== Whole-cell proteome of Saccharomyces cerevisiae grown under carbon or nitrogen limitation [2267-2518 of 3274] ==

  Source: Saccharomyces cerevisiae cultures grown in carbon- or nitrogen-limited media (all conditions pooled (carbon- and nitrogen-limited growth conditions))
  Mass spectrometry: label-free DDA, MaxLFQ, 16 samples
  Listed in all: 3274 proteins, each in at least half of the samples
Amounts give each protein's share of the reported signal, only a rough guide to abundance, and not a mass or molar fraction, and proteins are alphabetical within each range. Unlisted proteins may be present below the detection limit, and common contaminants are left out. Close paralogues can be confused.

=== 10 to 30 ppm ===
ATPase family gene 2 protein (AFG2); Dol-P-Man:Man(5)GlcNAc(2)-PP-Dol alpha-1,3-mannosyltransferase (ALG3); Inositol polyphosphate multikinase (ARG82); Activator of SKN7 protein 10 (ASK10); Alcohol O-acetyltransferase 1 (ATF1); Autophagy-related protein 11 (ATG11); Autophagy-related protein 18 (ATG18); Valine amino-acid permease (BAP3); GTPase-activating protein BEM2/IPL2 (BEM2); GTPase-GDP dissociation stimulator BEM4 (BEM4); Protein BIM1 (BIM1); UBP3-associated protein BRE5 (BRE5).
Pre-mRNA-splicing helicase BRR2 (BRR2); Bypass of stop codon protein 6 (BSC6); Bud site selection protein 20 (BUD20); Dephospho-CoA kinase CAB5 (CAB5); Assembly factor CBP4 (CBP4); CCA tRNA nucleotidyltransferase, mitochondrial (CCA1); Tyrosine-protein phosphatase CDC14 (CDC14); General negative regulator of transcription subunit 2 (CDC36); Phospholipid-transporting ATPase accessory subunit CDC50 (CDC50); Thymidylate kinase (CDC8); 3-oxoacyl-[acyl-carrier-protein] synthase homolog (CEM1); Cytosolic Fe-S cluster assembly factor CFD1 (CFD1).
Chromo domain-containing protein 1 (CHD1); Chitin synthase 2 (CHS2); Protein CMS1 (CMS1); Serine/threonine-protein phosphatase 2B catalytic subunit A1 (CNA1); Ubiquinone biosynthesis monooxygenase COQ6, mitochondrial (COQ6); Ubiquinone biosynthesis protein COQ9, mitochondrial (COQ9); Transcriptional regulator CRZ1 (CRZ1); Calcium permeable stress-gated cation channel 1 (CSC1); Holocytochrome-c1 synthase (CYT2); Allantoate permease (DAL5); Diphosphoinositol polyphosphate phosphohydrolase DDP1 (DDP1); Transcriptional regulatory protein DEP1 (DEP1).
Broad-range acid phosphatase DET1 (DET1); Protein-lysine N-methyltransferase EFM2 (EFM2); Elongator complex protein 4 (ELP4); Ribosome biogenesis protein ENP2 (ENP2); Epsin-5 (ENT5); SRP-independent targeting protein 2 (ENV10); Serine/threonine-protein kinase ENV7 (ENV7); Protein ERP3 (ERP3); Mitochondrial FAD-linked sulfhydryl oxidase ERV1 (ERV1); Glucan 1,3-beta-glucosidase 2 (EXG2); Exocyst complex component EXO70 (EXO70); Flavin adenine dinucleotide synthase (FAD1).
Flavin carrier protein 1 (FLC1); Family of serine hydrolases 3 (FSH3); Glycogen debranching enzyme (GDB1); Anion/proton exchange transporter GEF1 (GEF1); GLC7-interacting protein 3 (GIP3); GPI ethanolamine phosphate transferase 3 (GPI13); Glycerol-3-phosphate O-acyltransferase 2 (GPT2); Monothiol glutaredoxin-6 (GRX6); Inner nuclear membrane protein HEH2 (HEH2); Histone H1 (HHO1); Protein HLJ1 (HLJ1); Probable histone deacetylase HOS2 (HOS2).
RING-box protein HRT1 (HRT1); Probable serine/threonine-protein kinase HSL1 (HSL1); NAD-dependent protein deacetylase HST2 (HST2); High-affinity hexose transporter HXT6 (HXT6); IME2-dependent-signaling protein (IDS2); Ino eighty subunit 5 (IES5); mRNA stability protein IGO2 (IGO2); Large ribosomal subunit protein bL19m (IMG1); Golgin IMH1 (IMH1); Probable alcohol acetyltransferase (IMO32); Inositol phosphosphingolipids phospholipase C (ISC1); Imitation switch two complex protein 1 (ITC1).
Intrastrand cross-link recognition protein (IXR1); WD repeat-containing protein JIP5 (JIP5); Kelch repeat-containing protein 3 (KEL3); Proline-rich protein LAS17 (LAS17); Sphingoid long chain base kinase 5 (LCB5); Phospholipid:diacylglycerol acyltransferase (LRO1); Exosome complex protein LRP1 (LRP1); Protein LSM12 (LSM12); Target of rapamycin complex subunit LST8 (LST8); Protein LTV1 (LTV1); Inner membrane mitoribosome receptor MBA1, mitochondrial (MBA1); Mediator of RNA polymerase II transcription subunit 1 (MED1).
Mediator of RNA polymerase II transcription subunit 8 (MED8); Uroporphyrinogen-III C-methyltransferase (MET1); Mating factor alpha-1 (MF(ALPHA)1); Protein MGR2 (MGR2); Inner kinetochore subunit MHF2 (MHF2); MICOS complex subunit MIC12 (MIC12); MICOS complex subunit MIC27 (MIC27); Protein MLF3 (MLF3); S-methylmethionine permease 1 (MMP1); Large ribosomal subunit protein uL10m (MRPL11); Large ribosomal subunit protein mL46 (MRPL17); Large ribosomal subunit protein uL13m (MRPL23).
Large ribosomal subunit protein mL40 (MRPL28); Large ribosomal subunit protein bL17m (MRPL8); Large ribosomal subunit protein uL3m (MRPL9); Meiotic sister-chromatid recombination protein 3 (MSC3); Meiotic sister-chromatid recombination protein 6, mitochondrial (MSC6); DNA mismatch repair protein MSH2 (MSH2); Outer mitochondrial transmembrane helix translocase (MSP1); Protein MUM2 (MUM2); Myosin-1 (MYO1); RNA-binding protein NAB6 (NAB6); Nuclear control of ATPase protein 2 (NCA2); Cytoplasmic tRNA 2-thiolation protein 2 (NCS2).
Non-histone protein 10 (NHP10); Inner kinetochore subunit NKP1 (NKP1); Ribosome biogenesis protein NOP53 (NOP53); Nucleolar protein 6 (NOP6); General negative regulator of transcription subunit 5 (NOT5); Ectonucleotide pyrophosphatase/phosphodiesterase 1 (NPP1); Ribosome biogenesis protein NSA1 (NSA1); Ribosome biogenesis protein NSA2 (NSA2); Lysophospholipase NTE1 (NTE1); Nucleoporin NUP53 (NUP53); Nucleoporin NUP60 (NUP60); Methyltransferase OMS1, mitochondrial (OMS1).
Transcriptional repressor OPI1 (OPI1); Protein OPY2 (OPY2); Origin recognition complex subunit 4 (ORC4); Protein ORM1 (ORM1); Protein ORM2 (ORM2); Oxysterol-binding protein homolog 2 (OSH2); Outer spore wall protein 7 (OSW7); Mitochondrial inner membrane protein OXA1 (OXA1); Phosphatidic acid phosphohydrolase 1 (PAH1); Protease A inhibitor 3 (PAI3); Protein PAM1 (PAM1); PAB1-binding protein 2 (PBP2).
Phosphatidylinositol 4-kinase PIK1 (PIK1); [PSI+] induction protein 2 (PIN2); Calcium-transporting ATPase 2 (PMC1); Dolichyl-phosphate-mannose--protein mannosyltransferase 6 (PMT6); Peptide-N(4)-(N-acetyl-beta-glucosaminyl)asparagine amidase (PNG1); ADP-ribose 1''-phosphate phosphatase (POA1); Proteasome chaperone 4 (POC4); DNA polymerase alpha catalytic subunit A (POL1); NADH kinase POS5, mitochondrial (POS5); Endopolyphosphatase (PPN1); Pre-mRNA-splicing factor 8 (PRP8); Cell wall mannoprotein PST1 (PST1).
Pre-tRNA-processing protein PTA1 (PTA1); Protein phosphatase 2C homolog 4 (PTC4); tRNA pseudouridine synthase 4 (PUS4); DNA repair protein RAD33 (RAD33); Regulator of V-ATPase in vacuolar membrane protein 2 (RAV2); Cytoplasmic 60S subunit biogenesis factor REH1 (REH1); Cytoplasmic 60S subunit biogenesis factor REI1 (REI1); Dehydrodolichyl diphosphate synthase complex subunit RER2 (RER2); Replication factor C subunit 4 (RFC4); Man(5)GlcNAc(2)-PP-dolichol translocation protein RFT1 (RFT1); RHO GTPase-activating protein RGD1 (RGD1); Respiratory growth induced protein 1 (RGI1).
Ribosomal lysine N-methyltransferase 2 (RKM2); DNA-directed RNA polymerase I subunit RPA14 (RPA14); DNA-directed RNA polymerase III subunit RPC9 (RPC17); DNA-directed RNA polymerase III subunit RPC4 (RPC53); Ubiquitin-ribosomal protein eL40A fusion protein (RPL40A/RPL40B/UBI4); Ribonuclease P protein component, mitochondrial (RPM2); DNA-directed RNA polymerase, mitochondrial (RPO41); Ribonuclease P/MRP protein subunit RPP1 (RPP1); Regulator of ribosome biosynthesis (RRS1); Diphthine methyltransferase (RRT2); Chromatin structure-remodeling complex protein RSC3 (RSC3); Pre-mRNA-splicing factor RSE1 (RSE1).
Small ribosomal subunit protein mS23 (RSM25); Retrograde regulation protein 3 (RTG3); Histone chaperone RTT106 (RTT106); GRIP domain-containing protein RUD3 (RUD3); Transcriptional regulatory protein RXT2 (RXT2); Transcriptional regulatory protein RXT3 (RXT3); Transcriptional regulatory protein SAP30 (SAP30); Protein transport protein SBH1 (SBH1); Protein SCO1, mitochondrial (SCO1); Succinate dehydrogenase assembly factor 2, mitochondrial (SDH5); Signal peptidase complex catalytic subunit SEC11 (SEC11); Protein transport protein SEC20 (SEC20).
Exocyst complex component SEC3 (SEC3); Protein transport protein SFT1 (SFT1); Suppressor of glycerol defect protein 1 (SGD1); Protein SGT1 (SGT1); SWI5-dependent HO expression protein 3 (SHE3); Suppressor of lethality of KEX2 GAS1 double null mutant protein 1 (SKG1); Protein SKG6 (SKG6); Exosome complex component SKI6 (SKI6); Structural maintenance of chromosomes protein 1 (SMC1); Structural maintenance of chromosomes protein 2 (SMC2); Iron transporter SMF3 (SMF3); Small nuclear ribonucleoprotein F (SMX3).
Protein SMY2 (SMY2); Protein SNA3 (SNA3); Pre-mRNA-splicing factor SNU114 (SNU114); Sorting nexin-3 (SNX3); Spindle pole body component SPC97 (SPC97); Mediator of RNA polymerase II transcription subunit 18 (SRB5); Mediator of RNA polymerase II transcription subunit 21 (SRB7); Signal recognition particle receptor subunit beta (SRP102); RNA polymerase II subunit A C-terminal domain phosphatase SSU72 (SSU72); Serine/threonine-protein kinase STE20 (STE20); Serine/threonine-protein kinase STE7 (STE7); Suppressor of mar1-1 protein (SUM1).
COMPASS component SWD3 (SWD3); Syntaxin-8 (SYN8); Cell morphogenesis protein PAG1 (TAO3); Type 2A phosphatase-associated protein 42 (TAP42); Protein TBF1 (TBF1); tRNA threonylcarbamoyladenosine dehydratase 1 (TCD1); Mitochondrial chaperone TCM62 (TCM62); Transcription initiation factor IIF subunit alpha (TFG1); Mitochondrial import inner membrane translocase subunit TIM12 (TIM12); Translation machinery-associated protein 16 (TMA16); Translation machinery-associated protein 46 (TMA46); Uncharacterized protein TRE1 (TRE1).
tRNA (uracil-O(2)-)-methyltransferase (TRM44); Trafficking protein particle complex II-specific subunit 130 (TRS130); Trafficking protein particle complex subunit 20 (TRS20); Trafficking protein particle complex subunit 33 (TRS33); Ubiquitin-conjugating enzyme E2 6 (UBC6); UBX domain-containing protein 4 (UBX4); Mitochondrial fusion and transport protein UGO1 (UGO1); Protein transport protein USE1 (USE1); U3 small nucleolar RNA-associated protein 11 (UTP11); Small ribosomal subunit protein uS3m (VAR1); Vacuolar import and degradation protein 22 (VID22); Low affinity vacuolar monovalent cation/H(+) antiporter (VNX1).
Vacuolar protein-sorting-associated protein 24 (VPS24); Vacuolar protein sorting-associated protein 5 (VPS5); Vacuolar protein sorting-associated protein 52 (VPS52); Vacuolar protein sorting-associated protein 75 (VPS75); VPS10 homolog 2 (VTH2/VTH1); Protein WHI4 (WHI4); Transcriptional modulator WTM2 (WTM2); Protein YAE1 (YAE1); AP-1-like transcription factor YAP1 (YAP1); Clathrin coat assembly protein AP180A (YAP1801); Clathrin coat assembly protein AP180B (YAP1802); Carnitine O-acetyltransferase YAT2 (YAT2).
YAP1-binding protein 2 (YBP2); UPF0743 protein YCR087C-A (YCR087C-A); Uncharacterized protein YGL041W-A, mitochondrial (YGL041W-A); Uncharacterized RNA-binding protein YGR250C (YGR250C); Putative ATP-dependent RNA helicase YLR419W (YLR419W); Uncharacterized protein YLR460C (YLR460C/YCR102C); Uncharacterized WD repeat-containing protein YNL035C (YNL035C); Putative alanyl-tRNA editing protein alaX (YNL040W); Uncharacterized membrane glycoprotein YNR065C (YNR065C); Uncharacterized mitochondrial carrier YPR011C (YPR011C); Dilute domain-containing protein YPR089W (YPR089W); GTP-binding protein YPT10 (YPT10).